# SPCC338.12, Uncharacterized protein C338.12 in Schizosaccharomyces pombe [O74989]

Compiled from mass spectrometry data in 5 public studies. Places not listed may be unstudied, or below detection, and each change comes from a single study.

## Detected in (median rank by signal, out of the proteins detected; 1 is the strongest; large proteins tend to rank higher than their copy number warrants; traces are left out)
• cultured cells: rank 1100 of 2400 (3 studies, 670 to 1800)

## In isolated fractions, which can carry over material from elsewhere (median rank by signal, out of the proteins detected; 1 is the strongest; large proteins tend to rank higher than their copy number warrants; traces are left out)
• cultured cells, culture medium: rank 230 of 2800 (1 study)

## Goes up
• thiamine (3 h, slp1 repression) vs no thiamine (3 h), in fission yeast p41-nmt1:slp1 cells grown in EMM: 2.4-fold (n=4)
• thiamine (4 h, slp1 repression) vs 0 h, in fission yeast p41-nmt1:slp1 cells grown in EMM: 2.4-fold (n=4)
• thiamine (5 h, slp1 repression) vs 0 h, in fission yeast p41-nmt1:slp1 cells grown in EMM: 2.4-fold (n=4)
• phosphate-free medium for 4 h vs before starvation, in Schizosaccharomyces pombe whole-cell lysates: 3.1-fold
• phosphate-free medium for 8 h vs before starvation, in Schizosaccharomyces pombe whole-cell lysates: 6.3-fold
• phosphate-free medium for 12 h vs before starvation, in Schizosaccharomyces pombe whole-cell lysates: 6.7-fold
• phosphate-free medium for 24 h vs before starvation, in Schizosaccharomyces pombe whole-cell lysates: 6.4-fold